Title: Protein ERP5 (ERP5), Saccharomyces cerevisiae [P38819]

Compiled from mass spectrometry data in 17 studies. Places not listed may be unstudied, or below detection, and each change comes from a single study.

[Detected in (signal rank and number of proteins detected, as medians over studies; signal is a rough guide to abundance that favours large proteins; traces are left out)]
  cultured cells; no. 2400 of 3900 (14 studies, middle half 2200 to 2600)

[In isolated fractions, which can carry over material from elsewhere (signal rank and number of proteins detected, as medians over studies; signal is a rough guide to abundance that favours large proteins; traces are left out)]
  cultured cells, ER membranes, Rtn1 immunoisolation; no. 140 of 1600 (1 study)
  cultured cells, carbonate-washed membranes; no. 700 of 2900 (1 study)
  cultured cells, 6,000 g pellet; no. 1200 of 4000 (1 study)

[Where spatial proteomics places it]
  endoplasmic reticulum; yeast cells

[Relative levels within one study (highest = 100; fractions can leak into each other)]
  fractions of cultured cells: ER membranes, Rtn1 immunoisolation 100, carbonate-washed membranes 14, crude membranes 4, whole 2
  fractions of cultured cells: 6,000 g pellet 100, 3,000 g pellet 80, 1,000 g pellet 68, 12,000 g pellet 55, down to 24,000 g pellet 15

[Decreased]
  tunicamycin (4 h) vs untreated — wild-type Saccharomyces cerevisiae cells grown in SCD medium — 1.7× (n=4)
  desiccated and rehydrated soluble fraction vs total lysate — clarified lysate of Saccharomyces cerevisiae BY4742 cells from log-phase culture — 2.4× (n=3)

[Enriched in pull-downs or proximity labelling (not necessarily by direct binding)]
  ALFA-tagged Lcb1 pull-down vs untagged control pull-down — anti-ALFA pull-downs from Saccharomyces cerevisiae cells — 4× (n=3)

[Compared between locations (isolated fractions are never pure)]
  Elo3-isolated ER membranes vs whole cell lysate — Saccharomyces cerevisiae cells expressing Elo3 bait grown in SCD complete medium — 31× higher (n=3)
  Rtn1-isolated ER membranes vs whole cell lysate — Saccharomyces cerevisiae cells expressing Rtn1 bait grown in SCD complete medium — 24× higher (n=3)